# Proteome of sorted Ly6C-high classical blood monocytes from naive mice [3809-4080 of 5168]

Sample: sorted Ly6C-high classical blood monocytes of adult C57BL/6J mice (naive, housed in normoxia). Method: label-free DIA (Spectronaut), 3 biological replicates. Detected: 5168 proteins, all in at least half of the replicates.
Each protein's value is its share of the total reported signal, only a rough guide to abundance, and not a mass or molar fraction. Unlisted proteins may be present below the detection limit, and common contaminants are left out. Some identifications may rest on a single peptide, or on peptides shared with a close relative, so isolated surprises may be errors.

Lztfl1 (Leucine zipper transcription factor-like protein 1): 9 ppm; Ercc6l (DNA excision repair protein ERCC-6-like): 8.9 ppm; Gle1 (mRNA export factor GLE1): 8.9 ppm; Rasal3 (RAS protein activator like-3): 8.9 ppm; Mrpl44 (Large ribosomal subunit protein mL44): 8.9 ppm; Gtf3c4 (General transcription factor 3C polypeptide 4): 8.9 ppm; Ncoa3 (Nuclear receptor coactivator 3): 8.9 ppm; Filip1l (Filamin A-interacting protein 1-like): 8.9 ppm; Myof (Myoferlin): 8.9 ppm.
Usp25 (Ubiquitin carboxyl-terminal hydrolase 25): 8.9 ppm; Mrps34 (Small ribosomal subunit protein mS34): 8.9 ppm; Tars2 (Threonine--tRNA ligase, mitochondrial): 8.9 ppm; Ciapin1 (Anamorsin): 8.9 ppm; Tut1 (Speckle targeted PIP5K1A-regulated poly(A) polymerase): 8.9 ppm; Npc2 (NPC intracellular cholesterol transporter 2): 8.9 ppm; Micu1 (Calcium uptake protein 1, mitochondrial): 8.9 ppm; Ddx52 (Probable ATP-dependent RNA helicase DDX52): 8.9 ppm; Mfn2 (Mitofusin-2): 8.9 ppm.
Znrd2 (Protein ZNRD2): 8.8 ppm; Cyp39a1 (24-hydroxycholesterol 7-alpha-hydroxylase): 8.8 ppm; Anln (Anillin): 8.8 ppm; Usf1 (Upstream stimulatory factor 1): 8.8 ppm; Fhl3 (Four and a half LIM domains protein 3): 8.8 ppm; Mtor (Serine/threonine-protein kinase mTOR): 8.8 ppm; Sbf1 (Myotubularin-related protein 5): 8.8 ppm; Ncaph2 (Condensin-2 complex subunit H2): 8.8 ppm; Ltf (Lactotransferrin): 8.8 ppm.
Sla (Src-like-adapter): 8.8 ppm; Itga1 (Integrin alpha-1): 8.8 ppm; Mrps15 (Small ribosomal subunit protein uS15m): 8.8 ppm; Selenos (Selenoprotein S): 8.8 ppm; Kmt5a (N-lysine methyltransferase KMT5A): 8.8 ppm; Mccc1 (Methylcrotonoyl-CoA carboxylase subunit alpha, mitochondrial): 8.8 ppm; Pmf1 (Polyamine-modulated factor 1): 8.8 ppm; Gopc (Golgi-associated PDZ and coiled-coil motif-containing protein): 8.8 ppm; Ubr2 (E3 ubiquitin-protein ligase UBR2): 8.8 ppm.
Churc1 (Protein Churchill): 8.8 ppm; Otud6b (Deubiquitinase OTUD6B): 8.8 ppm; Mms19 (MMS19 nucleotide excision repair protein homolog): 8.8 ppm; Csgalnact2 (Chondroitin sulfate N-acetylgalactosaminyltransferase 2): 8.8 ppm; Ptcd3 (Small ribosomal subunit protein mS39): 8.8 ppm; Carhsp1 (Calcium-regulated heat stable protein 1): 8.7 ppm; Plekho1 (Pleckstrin homology domain-containing family O member 1): 8.7 ppm; Dhx30 (ATP-dependent RNA helicase DHX30): 8.7 ppm; Snx30 (Sorting nexin-30): 8.7 ppm.
Noc2l (Nucleolar complex protein 2 homolog): 8.7 ppm; Med16 (Mediator of RNA polymerase II transcription subunit 16): 8.7 ppm; Brd1 (Bromodomain-containing protein 1): 8.7 ppm; Gins2 (DNA replication complex GINS protein PSF2): 8.7 ppm; Zmat2 (Zinc finger matrin-type protein 2): 8.7 ppm; Pus10 (tRNA pseudouridine synthase Pus10): 8.7 ppm; Dffb (DNA fragmentation factor subunit beta): 8.7 ppm; Borcs6 (BLOC-1-related complex subunit 6): 8.7 ppm; Mrps2 (Small ribosomal subunit protein uS2m): 8.7 ppm.
Rbbp6 (E3 ubiquitin-protein ligase RBBP6): 8.7 ppm; Atp2c1 (Calcium-transporting ATPase type 2C member 1): 8.7 ppm; Hsdl1 (Inactive hydroxysteroid dehydrogenase-like protein 1): 8.7 ppm; Sephs2 (Selenide, water dikinase 2): 8.7 ppm; Dlg1 (Disks large homolog 1): 8.7 ppm; Senp1 (Sentrin-specific protease 1): 8.7 ppm; Dnajc24 (DnaJ homolog subfamily C member 24): 8.7 ppm; Fam114a2 (Protein FAM114A2): 8.6 ppm; Aifm2 (Ferroptosis suppressor protein 1): 8.6 ppm.
Fam162a (Protein FAM162A): 8.6 ppm; Epx (Eosinophil peroxidase): 8.6 ppm; Gngt2 (Guanine nucleotide-binding protein G(I)/G(S)/G(O) subunit gamma-T2): 8.6 ppm; Aven (Cell death regulator Aven): 8.6 ppm; Hide1 (Protein HIDE1): 8.6 ppm; Prpf18 (Pre-mRNA-splicing factor 18): 8.6 ppm; Plekha2 (Pleckstrin homology domain-containing family A member 2): 8.6 ppm; Gys1 (Glycogen [starch] synthase, muscle): 8.6 ppm; Tbc1d17 (TBC1 domain family member 17): 8.6 ppm.
Dmtn (Dematin): 8.6 ppm; Golga7 (Golgin subfamily A member 7): 8.6 ppm; B4galt1 (Beta-1,4-galactosyltransferase 1): 8.6 ppm; Vps37c (Vacuolar protein sorting-associated protein 37C): 8.6 ppm; Nfatc2 (Nuclear factor of activated T-cells, cytoplasmic 2): 8.5 ppm; Ccdc25 (Coiled-coil domain-containing protein 25): 8.5 ppm; Agfg2 (Arf-GAP domain and FG repeat-containing protein 2): 8.5 ppm; Hacd2 (Very-long-chain (3R)-3-hydroxyacyl-CoA dehydratase 2): 8.5 ppm; Rpf1 (Ribosome production factor 1): 8.5 ppm.
Wdr4 (tRNA (guanine-N(7)-)-methyltransferase non-catalytic subunit WDR4): 8.5 ppm; Serhl (Serine hydrolase-like protein): 8.5 ppm; Leo1 (RNA polymerase-associated protein LEO1): 8.5 ppm; Parg (Poly(ADP-ribose) glycohydrolase): 8.5 ppm; Ctc1 (CST complex subunit CTC1): 8.5 ppm; Smim5 (Small integral membrane protein 5): 8.5 ppm; Taf11 (Transcription initiation factor TFIID subunit 11): 8.5 ppm; Nedd4l (E3 ubiquitin-protein ligase NEDD4-like): 8.5 ppm; Uevld (Ubiquitin-conjugating enzyme E2 variant 3): 8.5 ppm.
Tada3 (Transcriptional adapter 3): 8.5 ppm; Vps28 (Vacuolar protein sorting-associated protein 28 homolog): 8.5 ppm; Basp1 (Brain acid soluble protein 1): 8.5 ppm; Eif1b (Eukaryotic translation initiation factor 1b): 8.5 ppm; Mtmr9 (Myotubularin-related protein 9): 8.5 ppm; Dcaf8 (DDB1- and CUL4-associated factor 8): 8.4 ppm; Pex19 (Peroxisomal biogenesis factor 19): 8.4 ppm; Abcc4 (ATP-binding cassette sub-family C member 4): 8.4 ppm; Med22 (Mediator of RNA polymerase II transcription subunit 22): 8.4 ppm.
Fam91a1 (Protein FAM91A1): 8.4 ppm; Cyp4f14 (Leukotriene-B4 omega-hydroxylase 3): 8.4 ppm; Spout1 (28S rRNA (uridine-N(3))-methyltransferase): 8.4 ppm; Aga (N(4)-(beta-N-acetylglucosaminyl)-L-asparaginase): 8.4 ppm; Rab11fip5 (Rab11 family-interacting protein 5): 8.4 ppm; Mrpl55 (Large ribosomal subunit protein mL55): 8.4 ppm; Utp25 (U3 small nucleolar RNA-associated protein 25 homolog): 8.4 ppm; Scamp1 (Secretory carrier-associated membrane protein 1): 8.4 ppm; Q8C5K5 (Uncharacterized protein CXorf38 homolog): 8.4 ppm.
Ikbkg (NF-kappa-B essential modulator): 8.4 ppm; Appl1 (DCC-interacting protein 13-alpha): 8.4 ppm; Cnot11 (CCR4-NOT transcription complex subunit 11): 8.4 ppm; Ddx3y (ATP-dependent RNA helicase DDX3Y): 8.3 ppm; Slc8a1 (Sodium/calcium exchanger 1): 8.3 ppm; Sharpin (Sharpin): 8.3 ppm; Sars2 (Serine--tRNA ligase, mitochondrial): 8.3 ppm; Casp6 (Caspase-6): 8.3 ppm; Dis3l2 (DIS3-like exonuclease 2): 8.3 ppm.
Q8R3Y5 (Uncharacterized protein C19orf47 homolog): 8.3 ppm; Mtss1 (Protein MTSS 1): 8.3 ppm; Cracd (Capping protein-inhibiting regulator of actin dynamics): 8.3 ppm; Exoc6 (Exocyst complex component 6): 8.3 ppm; Tubb6 (Tubulin beta-6 chain): 8.3 ppm; Rnf214 (RING finger protein 214): 8.3 ppm; Sfr1 (Swi5-dependent recombination DNA repair protein 1 homolog): 8.3 ppm; Ifit1 (Antiviral innate immune response effector IFIT1): 8.3 ppm; Rmc1 (Regulator of MON1-CCZ1 complex): 8.2 ppm.
Proser1 (Proline and serine-rich protein 1): 8.2 ppm; Trim30a (Tripartite motif-containing protein 30A): 8.2 ppm; Aim2 (Interferon-inducible protein AIM2): 8.2 ppm; Taf6 (Transcription initiation factor TFIID subunit 6): 8.2 ppm; Hps5 (BLOC-2 complex member HPS5): 8.2 ppm; Becn1 (Beclin-1): 8.2 ppm; Sntb1 (Beta-1-syntrophin): 8.2 ppm; E2f4 (Transcription factor E2F4): 8.2 ppm; Cavin1 (Caveolae-associated protein 1): 8.2 ppm.
Dtd1 (D-aminoacyl-tRNA deacylase 1): 8.2 ppm; Plaur (Urokinase plasminogen activator surface receptor): 8.2 ppm; Lrch3 (DISP complex protein LRCH3): 8.1 ppm; Cytip (Cytohesin-interacting protein): 8.1 ppm; Asns (Asparagine synthetase [glutamine-hydrolyzing]): 8.1 ppm; Mylk (Myosin light chain kinase, smooth muscle): 8.1 ppm; Mpc2 (Mitochondrial pyruvate carrier 2): 8.1 ppm; Hs1bp3 (HCLS1-binding protein 3): 8.1 ppm; Znf511 (Zinc finger protein 511): 8.1 ppm.
Cul4a (Cullin-4A): 8.1 ppm; Q3TQI7 (Splicing factor C9orf78 homolog): 8.1 ppm; Lyrm4 (LYR motif-containing protein 4): 8.1 ppm; Nudcd1 (NudC domain-containing protein 1): 8.1 ppm; Zfyve1 (Zinc finger FYVE domain-containing protein 1): 8.1 ppm; Ppp4r1 (Serine/threonine-protein phosphatase 4 regulatory subunit 1): 8 ppm; Gosr1 (Golgi SNAP receptor complex member 1): 8 ppm; Bcas3 (BCAS3 microtubule associated cell migration factor): 8 ppm; Grwd1 (Glutamate-rich WD repeat-containing protein 1): 8 ppm.
Fam177a1 (Protein FAM177A1): 8 ppm; Rngtt (mRNA-capping enzyme): 8 ppm; Nkiras2 (NF-kappa-B inhibitor-interacting Ras-like protein 2): 8 ppm; St8sia4 (CMP-N-acetylneuraminate-poly-alpha-2,8-sialyltransferase): 8 ppm; Atp11b (Phospholipid-transporting ATPase IF): 8 ppm; Anapc5 (Anaphase-promoting complex subunit 5): 8 ppm; Bag1 (BAG family molecular chaperone regulator 1): 8 ppm; Arhgap18 (Rho GTPase-activating protein 18): 8 ppm; Engase (Cytosolic endo-beta-N-acetylglucosaminidase): 8 ppm.
Txnip (Thioredoxin-interacting protein): 7.9 ppm; Pagr1a (PAXIP1-associated glutamate-rich protein 1A): 7.9 ppm; Itprid2 (Protein ITPRID2): 7.9 ppm; Evi2a (Protein EVI2A): 7.9 ppm; Nop53 (Ribosome biogenesis protein NOP53): 7.9 ppm; Ankzf1 (tRNA endonuclease ANKZF1): 7.9 ppm; Mtif2 (Translation initiation factor IF-2, mitochondrial): 7.9 ppm; Mocos (Molybdenum cofactor sulfurase): 7.9 ppm; Dnajb12 (DnaJ homolog subfamily B member 12): 7.9 ppm.
Slfn9 (Schlafen family member 9): 7.9 ppm; Cenpu (Centromere protein U): 7.9 ppm; Dgkg (Diacylglycerol kinase gamma): 7.9 ppm; Cenpq (Centromere protein Q): 7.9 ppm; Rps6kb2 (Ribosomal protein S6 kinase beta-2): 7.9 ppm; Ascc3 (Activating signal cointegrator 1 complex subunit 3): 7.9 ppm; DSCC1 (Sister chromatid cohesion protein DCC1): 7.8 ppm; Junb (Transcription factor JunB): 7.8 ppm; Rasgrp4 (RAS guanyl-releasing protein 4): 7.8 ppm.
Pou2f1 (POU domain, class 2, transcription factor 1): 7.8 ppm; Dcun1d5 (DCN1-like protein 5): 7.8 ppm; Rcl1 (RNA 3'-terminal phosphate cyclase-like protein): 7.8 ppm; Nubp1 (Cytosolic Fe-S cluster assembly factor NUBP1): 7.8 ppm; Ythdc2 (3'-5' RNA helicase YTHDC2): 7.8 ppm; Trappc6a (Trafficking protein particle complex subunit 6A): 7.8 ppm; Polr1d (DNA-directed RNA polymerases I and III subunit RPAC2): 7.8 ppm; Xpnpep3 (Xaa-Pro aminopeptidase 3): 7.8 ppm; Dennd4c (DENN domain-containing protein 4C): 7.8 ppm.
Mocs1 (Molybdenum cofactor biosynthesis protein 1): 7.8 ppm; Timm23 (Mitochondrial import inner membrane translocase subunit Tim23): 7.8 ppm; Cdc42bpb (Serine/threonine-protein kinase MRCK beta): 7.7 ppm; Wdr74 (WD repeat-containing protein 74): 7.7 ppm; Utp14a (U3 small nucleolar RNA-associated protein 14 homolog A): 7.7 ppm; Ints8 (Integrator complex subunit 8): 7.7 ppm; Stim2 (Stromal interaction molecule 2): 7.7 ppm; Kdm6a (Lysine-specific demethylase 6A): 7.7 ppm; Setd2 (Histone-lysine N-methyltransferase SETD2): 7.7 ppm.
Nme3 (Nucleoside diphosphate kinase 3): 7.7 ppm; Mrps7 (Small ribosomal subunit protein uS7m): 7.7 ppm; Cenpc (Centromere protein C): 7.7 ppm; Pld3 (5'-3' exonuclease PLD3): 7.7 ppm; Stx16 (Syntaxin-16): 7.7 ppm; Trim16 (Tripartite motif-containing protein 16): 7.7 ppm; N4bp1 (NEDD4-binding protein 1): 7.7 ppm; Map4k2 (Mitogen-activated protein kinase kinase kinase kinase 2): 7.7 ppm; Brd8 (Bromodomain-containing protein 8): 7.7 ppm.
Frmd8 (FERM domain-containing protein 8): 7.7 ppm; Acat2 (Acetyl-CoA acetyltransferase, cytosolic): 7.7 ppm; Smarcd1 (SWI/SNF-related matrix-associated actin-dependent regulator of chromatin subfamily D member 1): 7.7 ppm; Mcm3ap (Germinal-center associated nuclear protein): 7.6 ppm; Nudcd3 (NudC domain-containing protein 3): 7.6 ppm; Crlf2 (Cytokine receptor-like factor 2): 7.6 ppm; Whr1 (Winged helix repair factor 1): 7.6 ppm; Mrpl22 (Large ribosomal subunit protein uL22m): 7.6 ppm; Rprd1a (Regulation of nuclear pre-mRNA domain-containing protein 1A): 7.6 ppm.
Actr1b (Beta-centractin): 7.6 ppm; Med24 (Mediator of RNA polymerase II transcription subunit 24): 7.6 ppm; Hmg20a (High mobility group protein 20A): 7.6 ppm; Taf3 (Transcription initiation factor TFIID subunit 3): 7.6 ppm; Actr5 (Actin-related protein 5): 7.6 ppm; Mphosph10 (U3 small nucleolar ribonucleoprotein protein MPP10): 7.6 ppm; Sdad1 (Protein SDA1 homolog): 7.5 ppm; Ttc32 (Tetratricopeptide repeat protein 32): 7.5 ppm; Wdr70 (WD repeat-containing protein 70): 7.5 ppm.
Uck1 (Uridine-cytidine kinase 1): 7.5 ppm; Champ1 (Chromosome alignment-maintaining phosphoprotein 1): 7.5 ppm; Kdm5c (Lysine-specific demethylase 5C): 7.5 ppm; Clec1b (C-type lectin domain family 1 member B): 7.5 ppm; H3-3a (Histone H3.3): 7.5 ppm; Csnk2a2 (Casein kinase II subunit alpha'): 7.5 ppm; Macrod1 (ADP-ribose glycohydrolase MACROD1): 7.5 ppm; Wdr46 (WD repeat-containing protein 46): 7.5 ppm; Nol11 (Nucleolar protein 11): 7.5 ppm.
Pde2a (cGMP-dependent 3',5'-cyclic phosphodiesterase): 7.5 ppm; Kti12 (Protein KTI12 homolog): 7.5 ppm; Pex14 (Peroxisomal membrane protein PEX14): 7.4 ppm; Serpina1e (Alpha-1-antitrypsin 1-5): 7.4 ppm; Ube2e3 (Ubiquitin-conjugating enzyme E2 E3): 7.4 ppm; Ing1 (Inhibitor of growth protein 1): 7.4 ppm; Irf7 (Interferon regulatory factor 7): 7.4 ppm; Pdk1 ([Pyruvate dehydrogenase (acetyl-transferring)] kinase isozyme 1, mitochondrial): 7.4 ppm; Anapc2 (Anaphase-promoting complex subunit 2): 7.3 ppm.
Map3k7 (Mitogen-activated protein kinase kinase kinase 7): 7.3 ppm; Q80WR5 (UPF0688 protein C1orf174 homolog): 7.3 ppm; Apoo (MICOS complex subunit Mic26): 7.3 ppm; Myl4 (Myosin light chain 4): 7.3 ppm; Mrrf (Ribosome-recycling factor, mitochondrial): 7.3 ppm; Casp7 (Caspase-7): 7.3 ppm; Tyk2 (Non-receptor tyrosine-protein kinase TYK2): 7.3 ppm; Kntc1 (Kinetochore-associated protein 1): 7.3 ppm; Pus1 (Pseudouridylate synthase 1 homolog): 7.3 ppm.
Smyd5 (Protein-lysine N-trimethyltransferase SMYD5): 7.3 ppm; Mrpl57 (Large ribosomal subunit protein mL63): 7.3 ppm; Lage3 (EKC/KEOPS complex subunit Lage3): 7.3 ppm; Lat (Linker for activation of T-cells family member 1): 7.2 ppm; Nedd1 (Protein NEDD1): 7.2 ppm; Acbd5 (Acyl-CoA-binding domain-containing protein 5): 7.2 ppm; Pdpk1 (3-phosphoinositide-dependent protein kinase 1): 7.2 ppm; Ncapd3 (Condensin-2 complex subunit D3): 7.2 ppm; Trmu (Mitochondrial tRNA-specific 2-thiouridylase 1): 7.2 ppm.
Irf2bpl (Probable E3 ubiquitin-protein ligase IRF2BPL): 7.2 ppm; Map3k6 (Mitogen-activated protein kinase kinase kinase 6): 7.2 ppm; Terf1 (Telomeric repeat-binding factor 1): 7.2 ppm; Nif3l1 (NIF3-like protein 1): 7.2 ppm; Rpp40 (Ribonuclease P protein subunit p40): 7.2 ppm; Dguok (Deoxyguanosine kinase, mitochondrial): 7.1 ppm; Tbrg4 (FAST kinase domain-containing protein 4): 7.1 ppm; Abcb10 (ATP-binding cassette sub-family B member 10, mitochondrial): 7.1 ppm; Tomm20 (Mitochondrial import receptor subunit TOM20 homolog): 7.1 ppm.
Ccdc117 (Coiled-coil domain-containing protein 117): 7.1 ppm; Aftph (Aftiphilin): 7.1 ppm.